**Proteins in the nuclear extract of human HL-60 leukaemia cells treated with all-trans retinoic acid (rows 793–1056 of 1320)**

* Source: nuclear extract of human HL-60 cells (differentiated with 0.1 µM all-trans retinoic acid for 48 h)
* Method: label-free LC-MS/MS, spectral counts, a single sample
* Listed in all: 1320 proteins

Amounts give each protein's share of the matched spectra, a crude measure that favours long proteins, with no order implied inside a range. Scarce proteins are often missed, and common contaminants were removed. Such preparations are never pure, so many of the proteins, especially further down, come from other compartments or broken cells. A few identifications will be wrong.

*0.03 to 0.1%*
symbol	accession	description
ACAT1	P24752	Acetyl-CoA acetyltransferase, mitochondrial
ACSL4	O60488	Long-chain-fatty-acid--CoA ligase 4
ANP32E	Q9BTT0	Acidic leucine-rich nuclear phosphoprotein 32 family member E
ANXA6	P08133	Annexin A6
ARID2	Q68CP9	AT-rich interactive domain-containing protein 2
ARPC3	O15145	Actin-related protein 2/3 complex subunit 3
ARPC5	O15511	Actin-related protein 2/3 complex subunit 5
BANF1	O75531	Barrier-to-autointegration factor
BLM	P54132	RecQ-like DNA helicase BLM
BYSL	Q13895	Bystin
CBFB	Q13951	Core-binding factor subunit beta
CD2BP2	O95400	CD2 antigen cytoplasmic tail-binding protein 2
CD44	P16070	CD44 antigen
CEBPB	P17676	CCAAT/enhancer-binding protein beta
CEBPE	Q15744	CCAAT/enhancer-binding protein epsilon
CHCHD3	Q9NX63	MICOS complex subunit MIC19
CKAP5	Q14008	Cytoskeleton-associated protein 5
CNBP	P62633	CCHC-type zinc finger nucleic acid binding protein
COPG1	Q9Y678	Coatomer subunit gamma-1
COTL1	Q14019	Coactosin-like protein
COX4I1	P13073	Cytochrome c oxidase subunit 4 isoform 1, mitochondrial
CRNKL1	Q9BZJ0	Crooked neck-like protein 1
CSNK2B	P67870	Casein kinase II subunit beta
CTSD	P07339	Cathepsin D
CYC1	P08574	Cytochrome c1, heme protein, mitochondrial
DCAF13	Q9NV06	DDB1- and CUL4-associated factor 13
DCTN2	Q13561	Dynactin subunit 2
DDX10	Q13206	Probable ATP-dependent RNA helicase DDX10
DDX56	Q9NY93	Probable ATP-dependent RNA helicase DDX56
DENR	O43583	Density-regulated protein
DHX8	Q14562	ATP-dependent RNA helicase DHX8
DIS3	Q9Y2L1	Exosome complex exonuclease RRP44
DNAJA1	P31689	DnaJ homolog subfamily A member 1
DNMT1	P26358	DNA (cytosine-5)-methyltransferase 1
DYNLL1	P63167	Dynein light chain 1, cytoplasmic
EDF1	O60869	Endothelial differentiation-related factor 1
EEF1B2	P24534	Elongation factor 1-beta
EEF1G	P26641	Elongation factor 1-gamma
EIF1B	O60739	Eukaryotic translation initiation factor 1b
EIF2AK2	P19525	Interferon-induced, double-stranded RNA-activated protein kinase
ETF1	P62495	Eukaryotic peptide chain release factor subunit 1
ETFA	P13804	Electron transfer flavoprotein subunit alpha, mitochondrial
EXOSC4	Q9NPD3	Exosome complex component RRP41
EXOSC6	Q5RKV6	Exosome complex component MTR3
EXOSC7	Q15024	Exosome complex component RRP42
EZR	P15311	Ezrin
FAM98B	Q52LJ0	Protein FAM98B
FAU	P62861	Ubiquitin-like FUBI-ribosomal protein eS30 fusion protein
GATAD2B	Q8WXI9	Transcriptional repressor p66-beta
GLO1	Q04760	Lactoylglutathione lyase
GMFG	O60234	Glia maturation factor gamma
GNAS	Q5JWF2	Guanine nucleotide-binding protein G(s) subunit alpha isoforms XLas
GPATCH4	Q5T3I0	G patch domain-containing protein 4
GRSF1	Q12849	G-rich sequence factor 1
GTF3C5	Q9Y5Q8	General transcription factor 3C polypeptide 5
HK2	P52789	Hexokinase-2
IFI35	P80217	Interferon-induced 35 kDa protein
ISY1	Q9ULR0	Pre-mRNA-splicing factor ISY1 homolog
IWS1	Q96ST2	Protein IWS1 homolog
KPNA3	O00505	Importin subunit alpha-4
KRAS	P01116	GTPase KRas
LEO1	Q8WVC0	RNA polymerase-associated protein LEO1
LGALS9	O00182	Galectin-9
LSM2	Q9Y333	U6 snRNA-associated Sm-like protein LSm2
MAD1L1	Q9Y6D9	Mitotic spindle assembly checkpoint protein MAD1
MT-CO2	P00403	Cytochrome c oxidase subunit 2
MTA1	Q13330	Metastasis-associated protein MTA1
MTHFD1L	Q6UB35	Monofunctional C1-tetrahydrofolate synthase, mitochondrial
MYCBP	Q99417	c-Myc-binding protein
MYO1F	O00160	Unconventional myosin-If
NAP1L1	P55209	Nucleosome assembly protein 1-like 1
NCBP2	P52298	Nuclear cap-binding protein subunit 2
NCF2	P19878	Neutrophil cytosol factor 2
NDUFA5	Q16718	NADH dehydrogenase [ubiquinone] 1 alpha subcomplex subunit 5
NDUFS3	O75489	NADH dehydrogenase [ubiquinone] iron-sulfur protein 3, mitochondrial
NHERF1	O14745	Na(+)/H(+) exchange regulatory cofactor NHE-RF1
NOL11	Q9H8H0	Nucleolar protein 11
NSA2	O95478	Ribosome biogenesis protein NSA2 homolog
NUP188	Q5SRE5	Nucleoporin NUP188
NUP35	Q8NFH5	Nucleoporin NUP35
NUP42	O15504	Nucleoporin NUP42
PAK2	Q13177	Serine/threonine-protein kinase PAK 2
PAXBP1	Q9Y5B6	PAX3- and PAX7-binding protein 1
PDLIM7	Q9NR12	PDZ and LIM domain protein 7
PHF5A	Q7RTV0	PHD finger-like domain-containing protein 5A
PHGDH	O43175	D-3-phosphoglycerate dehydrogenase
PLEK	P08567	Pleckstrin
PLIN3	O60664	Perilipin-3
POLR1A	O95602	DNA-directed RNA polymerase I subunit RPA1
PQBP1	O60828	Polyglutamine-binding protein 1
PRDX3	P30048	Thioredoxin-dependent peroxide reductase, mitochondrial
PRRC2A	P48634	Protein PRRC2A
PSMC2	P35998	26S proteasome regulatory subunit 7
PSMD1	Q99460	26S proteasome non-ATPase regulatory subunit 1
PTGES3	Q15185	Prostaglandin E synthase 3
PYM1	Q9BRP8	Partner of Y14 and mago
QKI	Q96PU8	KH domain-containing RNA-binding protein QKI
RAB7A	P51149	Ras-related protein Rab-7a
RANBP1	P43487	Ran-specific GTPase-activating protein
RBM42	Q9BTD8	RNA-binding protein 42
RBM8A	Q9Y5S9	RNA-binding protein 8A
RNPS1	Q15287	RNA-binding protein with serine-rich domain 1
RPA3	P35244	Replication protein A 14 kDa subunit
RPL22	P35268	Large ribosomal subunit protein eL22
RPL24	P83731	Large ribosomal subunit protein eL24
RPL27A	P46776	Large ribosomal subunit protein uL15
RPL7L1	Q6DKI1	Ribosomal protein uL30-like
RRP1	P56182	Ribosomal RNA processing protein 1 homolog A
RSF1	Q96T23	Remodeling and spacing factor 1
SART3	Q15020	Spliceosome associated factor 3, U4/U6 recycling protein
SEPTIN11	Q9NVA2	Septin-11
SEPTIN7	Q16181	Septin-7
SF3B4	Q15427	Splicing factor 3B subunit 4
SLC25A13	Q9UJS0	Electrogenic aspartate/glutamate antiporter SLC25A13, mitochondrial
SMARCC1	Q92922	SWI/SNF complex subunit SMARCC1
SMC6	Q96SB8	Structural maintenance of chromosomes protein 6
SMN1	Q16637	Survival motor neuron protein
SNAP23	O00161	Synaptosomal-associated protein 23
SNIP1	Q8TAD8	Smad nuclear-interacting protein 1
SNRPE	P62304	Small nuclear ribonucleoprotein E
SNRPF	P62306	Small nuclear ribonucleoprotein F
SPOUT1	Q5T280	28S rRNA (uridine-N(3))-methyltransferase
SSR4	P51571	Translocon-associated protein subunit delta
STK26	Q9P289	Serine/threonine-protein kinase 26
TAF6	P49848	Transcription initiation factor TFIID subunit 6
TBL1XR1	Q9BZK7	F-box-like/WD repeat-containing protein TBL1XR1
TERF2	Q15554	Telomeric repeat-binding factor 2
TERF2IP	Q9NYB0	Telomeric repeat-binding factor 2-interacting protein 1
TFAM	Q00059	Transcription factor A, mitochondrial
TGM2	P21980	Protein-glutamine gamma-glutamyltransferase 2
THOC3	Q96J01	THO complex subunit 3
THOC5	Q13769	THO complex subunit 5
TPX2	Q9ULW0	Targeting protein for Xklp2
TRA2A	Q13595	Transformer-2 protein homolog alpha
TRIP12	Q14669	E3 ubiquitin-protein ligase TRIP12
TRIR	Q9BQ61	Telomerase RNA component interacting RNase
UBE2I	P63279	SUMO-conjugating enzyme UBC9
UHRF1	Q96T88	E3 ubiquitin-protein ligase UHRF1
UQCRFS1	P47985	Cytochrome b-c1 complex subunit Rieske, mitochondrial
UTP18	Q9Y5J1	U3 small nucleolar RNA-associated protein 18 homolog
VARS1	P26640	Valine--tRNA ligase
WDR89	Q96FK6	WD repeat-containing protein 89
XPO1	O14980	Exportin-1
YME1L1	Q96TA2	ATP-dependent zinc metalloprotease YME1L1
YWHAG	P61981	14-3-3 protein gamma
YY1	P25490	Transcriptional repressor protein YY1
ZC3H11A	O75152	Zinc finger CCCH domain-containing protein 11A
ZYX	Q15942	Zyxin

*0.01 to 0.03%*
gene	accession	name
ANPEP	P15144	Aminopeptidase N
ATAD3B	Q5T9A4	ATPase family AAA domain-containing protein 3B
ATP1A1	P05023	Sodium/potassium-transporting ATPase subunit alpha-1
ATP5PO	P48047	ATP synthase peripheral stalk subunit OSCP, mitochondrial
ATP6V1E1	P36543	V-type proton ATPase subunit E 1
BAG2	O95816	BAG family molecular chaperone regulator 2
BCCIP	Q9P287	BRCA2 and CDKN1A-interacting protein
CBX5	P45973	Chromobox protein homolog 5
CCDC86	Q9H6F5	Coiled-coil domain-containing protein 86
CD59	P13987	CD59 glycoprotein
CDK13	Q14004	Cyclin-dependent kinase 13
CDV3	Q9UKY7	Protein CDV3 homolog
CENPV	Q7Z7K6	Centromere protein V
COIL	P38432	Coilin
COPB2	P35606	Coatomer subunit beta'
CSK	P41240	Tyrosine-protein kinase CSK
CSTF2T	Q9H0L4	Cleavage stimulation factor subunit 2 tau variant
CTBP2	P56545	C-terminal-binding protein 2
DDX19A	Q9NUU7	ATP-dependent RNA helicase DDX19A
DLD	P09622	Dihydrolipoyl dehydrogenase, mitochondrial
DMAP1	Q9NPF5	DNA methyltransferase 1-associated protein 1
DNAJC11	Q9NVH1	DnaJ homolog subfamily C member 11
DRG1	Q9Y295	Developmentally-regulated GTP-binding protein 1
DUT	P33316	Deoxyuridine 5'-triphosphate nucleotidohydrolase, mitochondrial
EHD1	Q9H4M9	EH domain-containing protein 1
EIF3H	O15372	Eukaryotic translation initiation factor 3 subunit H
EIF3L	Q9Y262	Eukaryotic translation initiation factor 3 subunit L
EIF3M	Q7L2H7	Eukaryotic translation initiation factor 3 subunit M
EIF4A2	Q14240	Eukaryotic initiation factor 4A-II
EIF4E	P06730	Eukaryotic translation initiation factor 4E
ELMO1	Q92556	Engulfment and cell motility protein 1
ETFB	P38117	Electron transfer flavoprotein subunit beta
EXOSC1	Q9Y3B2	Exosome complex component CSL4
FCF1	Q9Y324	rRNA-processing protein FCF1 homolog
GART	P22102	Trifunctional purine biosynthetic protein adenosine-3
GDI2	P50395	Rab GDP dissociation inhibitor beta
GPI	P06744	Glucose-6-phosphate isomerase
GSPT1	P15170	Eukaryotic peptide chain release factor GTP-binding subunit ERF3A
GTF2F1	P35269	General transcription factor IIF subunit 1
GTF2H1	P32780	General transcription factor IIH subunit 1
GTF3C4	Q9UKN8	General transcription factor 3C polypeptide 4
H2AC21	Q8IUE6	Histone H2A type 2-B
HDAC2	Q92769	Histone deacetylase 2
HLA-B	P01889	HLA class I histocompatibility antigen, B alpha chain
HSPB1	P04792	Heat shock protein beta-1
HYOU1	Q9Y4L1	Hypoxia up-regulated protein 1
IMP4	Q96G21	U3 small nucleolar ribonucleoprotein protein IMP4
KCNAB2	Q13303	Voltage-gated potassium channel subunit beta-2
KPNA4	O00629	Importin subunit alpha-3
LAMTOR3	Q9UHA4	Ragulator complex protein LAMTOR3
LDHB	P07195	L-lactate dehydrogenase B chain
LRWD1	Q9UFC0	Leucine-rich repeat and WD repeat-containing protein 1
LSM14A	Q8ND56	Protein LSM14 homolog A
LSM3	P62310	U6 snRNA-associated Sm-like protein LSm3
LUC7L	Q9NQ29	Putative RNA-binding protein Luc7-like 1
M6PR	P20645	Cation-dependent mannose-6-phosphate receptor
MANF	P55145	Mesencephalic astrocyte-derived neurotrophic factor
MAT2A	P31153	S-adenosylmethionine synthase isoform type-2
MBNL1	Q9NR56	Muscleblind-like protein 1
MCTS1	Q9ULC4	Malignant T-cell-amplified sequence 1
MDH1	P40925	Malate dehydrogenase, cytoplasmic
MMTAG2	Q9BU76	Multiple myeloma tumor-associated protein 2
MTCH2	Q9Y6C9	Mitochondrial carrier homolog 2
MTHFD1	P11586	C-1-tetrahydrofolate synthase, cytoplasmic
NDUFA8	P51970	NADH dehydrogenase [ubiquinone] 1 alpha subcomplex subunit 8
NDUFS2	O75306	NADH dehydrogenase [ubiquinone] iron-sulfur protein 2, mitochondrial
NME2	P22392	Nucleoside diphosphate kinase B
NMT1	P30419	Glycylpeptide N-tetradecanoyltransferase 1
NOP53	Q9NZM5	Ribosome biogenesis protein NOP53
NOSIP	Q9Y314	Nitric oxide synthase-interacting protein
NPLOC4	Q8TAT6	Nuclear protein localization protein 4 homolog
NUDC	Q9Y266	Nuclear migration protein nudC
PCNP	Q8WW12	PEST proteolytic signal-containing nuclear protein
PLAUR	Q03405	Urokinase plasminogen activator surface receptor
POLE3	Q9NRF9	DNA polymerase epsilon subunit 3
POLR2D	O15514	DNA-directed RNA polymerase II subunit RPB4
POM121C	A8CG34	Nuclear envelope pore membrane protein POM 121C
PPP1CA	P62136	Serine/threonine-protein phosphatase PP1-alpha catalytic subunit
PRDX6	P30041	Peroxiredoxin-6
PSMD11	O00231	26S proteasome non-ATPase regulatory subunit 11
PTBP3	O95758	Polypyrimidine tract-binding protein 3
RBM15B	Q8NDT2	Putative RNA-binding protein 15B
RBM5	P52756	RNA-binding protein 5
RBM7	Q9Y580	RNA-binding protein 7
RNH1	P13489	Ribonuclease inhibitor
RNMT	O43148	mRNA cap guanine-N(7) methyltransferase
RPL21	P46778	Large ribosomal subunit protein eL21
RPL29	P47914	Large ribosomal subunit protein eL29
RPL35A	P18077	Large ribosomal subunit protein eL33
RPS26	P62854	Small ribosomal subunit protein eS26
RRP15	Q9Y3B9	RRP15-like protein
RSBN1L	Q6PCB5	Lysine-specific demethylase RSBN1L
S100A8	P05109	Protein S100-A8
SKP1	P63208	S-phase kinase-associated protein 1
SNRNP27	Q8WVK2	U4/U6.U5 small nuclear ribonucleoprotein 27 kDa protein
SNRPGP15	A8MWD9	Putative small nuclear ribonucleoprotein G-like protein 15
SRP14	P37108	Signal recognition particle 14 kDa protein
SRPRB	Q9Y5M8	Signal recognition particle receptor subunit beta
SSU72	Q9NP77	RNA polymerase II subunit A C-terminal domain phosphatase SSU72
STAU1	O95793	Double-stranded RNA-binding protein Staufen homolog 1
STRN3	Q13033	Striatin-3
SUMO1	P63165	Small ubiquitin-related modifier 1
SYK	P43405	Tyrosine-protein kinase SYK
TAF4	O00268	Transcription initiation factor TFIID subunit 4
TFIP11	Q9UBB9	Tuftelin-interacting protein 11
TMOD3	Q9NYL9	Tropomodulin-3
TPM4	P67936	Tropomyosin alpha-4 chain
TRMT2A	Q8IZ69	tRNA (uracil-5-)-methyltransferase homolog A
TRMT6	Q9UJA5	tRNA (adenine(58)-N(1))-methyltransferase non-catalytic subunit TRM6
TXN	P10599	Thioredoxin
UBQLN1	Q9UMX0	Ubiquilin-1
USP36	Q9P275	Ubiquitin carboxyl-terminal hydrolase 36
UTP3	Q9NQZ2	Something about silencing protein 10
VEZF1	Q14119	Vascular endothelial zinc finger 1
WDR70	Q9NW82	WD repeat-containing protein 70
ZCCHC3	Q9NUD5	Zinc finger CCHC domain-containing protein 3